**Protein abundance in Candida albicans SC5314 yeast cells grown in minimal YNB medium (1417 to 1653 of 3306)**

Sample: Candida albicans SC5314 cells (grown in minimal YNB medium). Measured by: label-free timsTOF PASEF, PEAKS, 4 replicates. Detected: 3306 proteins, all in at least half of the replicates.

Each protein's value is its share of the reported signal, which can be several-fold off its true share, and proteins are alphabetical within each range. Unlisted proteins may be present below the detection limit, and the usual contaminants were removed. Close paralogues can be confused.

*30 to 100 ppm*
gene	description
ADK2	GTP:AMP phosphotransferase, mitochondrial
ARP8	Actin-related protein 8
BNA1	3-hydroxyanthranilate 3,4-dioxygenase
BNA32	Aminotran_1_2 domain-containing protein
CAALFM_C504910WA	rRNA-processing protein EFG1
CAALFM_CR06070WA	Very-long-chain 3-oxoacyl-CoA reductase
COX9	Cytochrome c oxidase subunit 9, mitochondrial
CRP1	Crp1p
DAP2	Dap2p
DCN1	Defective in cullin neddylation protein 1
DOS2	Dos2p
DTD2	D-aminoacyl-tRNA deacylase
ECI1	Dodecenoyl-CoA isomerase
EFM7	Protein N-terminal and lysine N-methyltransferase EFM7
ERG3	Delta(7)-sterol 5(6)-desaturase ERG3
ERV25	Endoplasmic reticulum vesicle protein 25
FRE7	Fre7p
GAP4	S-adenosylmethionine permease GAP4
GCA2	Glucoamylase 1
GCD2	Translation initiation factor eIF2B subunit delta
GCD7	Translation initiation factor eIF2B subunit beta
GEA2	Arf family guanine nucleotide exchange factor
GRE2	Gre2p
GRP1	Grp1p
GYP2	Oxidant-induced cell-cycle arrest protein 5
HAL21	3'(2'),5'-bisphosphate nucleotidase 1
HEM1	5-aminolevulinate synthase, mitochondrial
HSM3	DNA mismatch repair protein HSM3
HTA2	Histone H2A.2
INO4	Ino4p
LSM4	U6 snRNA-associated Sm-like protein LSm4
MET8	precorrin-2 dehydrogenase
MRP8	Mrp8p
MRPL33	Mitochondrial 54S ribosomal protein YmL33
MTR2	Mtr2p
NAB3	Nab3p
NOP16	Nucleolar protein 16
NSA1	Ribosome biogenesis protein NSA1
NUO4	Uncharacterized protein
NUP159	FG-nucleoporin
NUP60	FG-nucleoporin
orf19.10114	Ribosome quality control complex subunit 2
orf19.10162	Mitochondrial 54S ribosomal protein YmL20
orf19.10636	Methionine aminopeptidase
orf19.10730	Metallophos domain-containing protein
orf19.10844	mRNA-binding protein
orf19.10856	Mitochondrial 54S ribosomal protein YmL23
orf19.11525	PH domain-containing protein
orf19.11593	Nudix hydrolase domain-containing protein
orf19.11703	DUF410-domain-containing protein
orf19.12066	F-actin-capping protein subunit beta
orf19.12155	PINc domain-containing protein
orf19.12222	NADH-ubiquinone oxidoreductase 23 kDa subunit, mitochondrial
orf19.12425	Spermine synthase
orf19.12483	Bola-like protein
orf19.13255	Polyubiquitin-binding protein
orf19.13269	DNA-directed RNA polymerase subunit beta
orf19.13643	EMC7_beta-sandw domain-containing protein
orf19.13696	DNA-directed RNA polymerases I, II, and III subunit RPABC1
orf19.13938	Bola-like protein
orf19.14137	tRNA (uracil-O(2)-)-methyltransferase
orf19.14157	Epimerase domain-containing protein
orf19.2687.1	DNA-directed RNA polymerase core subunit
orf19.332.1	NADH dehydrogenase [ubiquinone] iron-sulfur protein 5-B
orf19.4225.1	Mitochondrial 37S ribosomal protein YMR31
orf19.5006.2	SNAP receptor
orf19.7100	Aa_trans domain-containing protein
orf19.7196	Proteinase B
orf19.7199	UPF0303 protein
orf19.7202	Protein RER1
orf19.7307	NADH-cytochrome b5 reductase
orf19.7603	Cytochrome c oxidase assembly factor 6
orf19.7951	Glutaredoxin-like protein
orf19.8108	Ribosome-recycling factor, mitochondrial
orf19.8184	Mitochondrial 54S ribosomal protein YmL32
orf19.8306	Mitochondrial 37S ribosomal protein YmS18
orf19.8433	SHSP domain-containing protein
orf19.8448	Mitochondrial 54S ribosomal protein YmL24/YmL14
orf19.8755	DOPA 4,5-dioxygenase
orf19.8771	2-aminoadipate transaminase
orf19.8830	Eisosome protein SEG1
orf19.9002	Suppressor of lethality of KEX2 GAS1 double null mutant protein 1
orf19.9429	Conserved protein
orf19.9553	Nuclear pore protein
orf19.9604	M-AAA protease subunit
orf19.9841	Tubulin-binding prefolding complex subunit
orf19.9855	NUC153 domain-containing protein
PAN6	Pantoate--beta-alanine ligase
PEX5	Peroxisomal targeting signal receptor
PEX7	Peroxin-7
PGA52	Probable circularly permuted 1,3-beta-glucanase PGA52
PKC1	protein kinase C
POL3	DNA polymerase
PRA1	pH-regulated antigen PRA1
PRO1	Glutamate 5-kinase
PUS1	tRNA pseudouridine synthase 1
PWP2	SnoRNA-binding rRNA-processing protein
RAT1	5'-3' exoribonuclease 2
RFC5	Replication factor C subunit 5
ROT1	Protein ROT1
RPP1A	Large ribosomal subunit protein P1A
RSC9	RFX-type winged-helix domain-containing protein
RTS1	Serine/threonine-protein phosphatase 2A 56 kDa regulatory subunit
SAC1	Phosphatidylinositol-3-phosphatase
SAP9	Secreted aspartic protease 9
SDS22	Type 1 protein phosphatase-activating protein
SEC11	Signal peptidase complex catalytic subunit SEC11
SEC9	Protein transport protein SEC9
SFL2	Transcription factor SFL2
SIT4	Serine/threonine-protein phosphatase SIT4
SMP2	Phosphatidate phosphatase
SNF2	SWI/SNF catalytic subunit
SOD4	Cell surface superoxide dismutase [Cu-Zn] 4
SPC2	Signal peptidase complex subunit 2
SSO2	Protein transport protein SSO2
SYS3	Sys3p
TAF60	TBP-associated factor 6
TPK1	cAMP-dependent protein kinase
UBC4	E2 ubiquitin-conjugating protein
UBR1	E3 ubiquitin-protein ligase
USO1	Uso1p
UTP4	Utp4p
YFH1	ferroxidase
YPT52	Rab family GTPase

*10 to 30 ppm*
gene	protein
AHP2	Ahp2p
AIM23	Altered inheritance of mitochondria protein 23, mitochondrial
ALB1	Ribosome biogenesis protein ALB1
APL2	AP complex subunit beta
ASF1	Histone chaperone ASF1
BCP1	Protein BCP1
BEM3	Bem3p
CAK1	Cyclin-dependent protein kinase-activating kinase
CBK1	Serine/threonine-protein kinase CBK1
CDC73	Cdc73p
CHS4	Chs4p
CIA1	Probable cytosolic iron-sulfur protein assembly protein 1
COI1	Coi1p
COQ5	2-methoxy-6-polyprenyl-1,4-benzoquinol methylase, mitochondrial
CPA1	Carbamoyl phosphate synthase arginine-specific small chain
DAC1	N-acetylglucosamine-6-phosphate deacetylase
DBP10	ATP-dependent RNA helicase DBP10
DBP4	ATP-dependent RNA helicase DBP4
DPB4	DNA polymerase epsilon noncatalytic subunit
EHD3	3-hydroxyisobutyryl-CoA hydrolase
EMP24	Emp24p
ERG4	Delta(24(24(1)))-sterol reductase
GIR2	Gir2p
GLE2	RNA export factor
GLG2	glycogenin glucosyltransferase
HAL3	Phosphopantothenoylcysteine decarboxylase complex subunit
HLJ1	Type I HSP40 co-chaperone
HMG1	3-hydroxy-3-methylglutaryl-coenzyme A reductase 1
HOC1	Alpha-1,6-mannosyltransferase
IAH1	Isoamyl acetate-hydrolyzing esterase
IFG3	Ifg3p
IWS1	Transcription factor IWS1
KAP120	Kap120p
KRR1	KRR1 small subunit processome component
LOS1	Exportin-T
MAS1	mitochondrial processing peptidase
MCM2	DNA replication licensing factor MCM2
MCM6	DNA replication licensing factor MCM6
MDE1	Methylthioribulose-1-phosphate dehydratase
MRPL6	Mitochondrial 54S ribosomal protein YmL16
NPR1	Serine/threonine protein kinase
orf19.10346	CAP-Gly domain-containing protein
orf19.10615	DNA-directed RNA polymerase subunit
orf19.10942	J domain-containing protein
orf19.10967	Genetic interactor of prohibitins 3, mitochondrial
orf19.11035	Nucleoporin_N domain-containing protein
orf19.11278	Mitochondrial 54S ribosomal protein YmL11
orf19.11466	PhoD_2 domain-containing protein
orf19.11696	Pyridoxal 5'-phosphate synthase
orf19.11791	trimethyllysine dioxygenase
orf19.11823	Protein transport protein sec16
orf19.12190	Succinate dehydrogenase assembly factor 2, mitochondrial
orf19.1267.1	Complex1_LYR_dom domain-containing protein
orf19.12987	RNA-binding protein
orf19.13050	Transcription initiation factor IIF subunit alpha
orf19.13062	PHD domain-containing protein
orf19.131.2	Mitochondrial import receptor subunit TOM7
orf19.13406	Prefoldin subunit 3
orf19.13651	Ubiquitin carboxyl-terminal hydrolase
orf19.13793	Mitochondrial pyruvate carrier
orf19.13856	Mitochondrial 54S ribosomal protein MRP49
orf19.13907	Ras-associating domain-containing protein
orf19.14004	TMF_TATA_bd domain-containing protein
orf19.3704.1	Mitochondrial 37S ribosomal protein RSM19
orf19.639.1	Mitochondrial 54S ribosomal protein YmL44
orf19.6563.1	Cytochrome c oxidase assembly factor 3
orf19.6599.1	Translation machinery associated TMA7
orf19.6901	5'-(N(7)-methyl 5'-triphosphoguanosine)-(mRNA) diphosphatase
orf19.7034	PDZ domain-containing protein
orf19.7041	RNA-processing protein
orf19.7724	Aminopeptidase
orf19.7756	Tyrosine--tRNA ligase
orf19.7778	LisH domain-containing protein
orf19.8039	HIG1 domain-containing protein
orf19.804.1	NADH-ubiquinone reductase complex 1 MLRQ subunit
orf19.8368	Nucleocytoplasmic transporter
orf19.8714	Formate dehydrogenase
orf19.8732	ApbA_C domain-containing protein
orf19.8858	N-acetyltransferase domain-containing protein
orf19.8884	Exosome non-catalytic core subunit
orf19.9089	Vacuolar protein sorting-associated protein 74
orf19.9118	Binder of USO1 and GRH1 protein 1
orf19.9205	DUF1749-domain-containing protein
orf19.9516	JmjC domain-containing protein
orf19.9567	DNA-directed RNA polymerase I subunit
orf19.9864	Protein PBN1
orf19.9888	AB hydrolase-1 domain-containing protein
orf19.9982	2-dehydropantoate 2-reductase
PEX14	Peroxisomal membrane protein PEX14
PEX6	AAA family ATPase peroxin 6
PLB5	Lysophospholipase
POL1	DNA polymerase
POL5	DNA-directed DNA polymerase
PRB1	Prb1p
PTC1	Type 2C protein phosphatase
PUF3	mRNA-binding protein
RBF1	Transcription factor RBF1
REG1	Protein phosphatase regulator
RHO3	Rho family GTPase
RMS1	Ribosomal lysine N-methyltransferase 4
RPC82	DNA-directed RNA polymerase III subunit RPC3
RPF2	Ribosome production factor 2 homolog
RRS1	Ribosome biogenesis regulatory protein
SEC1	Sec1p
SEC62	Translocation protein SEC62
SKI2	SKI complex RNA helicase subunit
SMD2	Small nuclear ribonucleoprotein Sm D2
STR2	Cystathionine gamma-synthase
SUN41	Secreted beta-glucosidase SUN41
UGA2	Succinate-semialdehyde dehydrogenase
UTR4	Enolase-phosphatase E1
YHM2	Mitochondrial thiamine pyrophosphate carrier 1
YUH2	Ubiquitin carboxyl-terminal hydrolase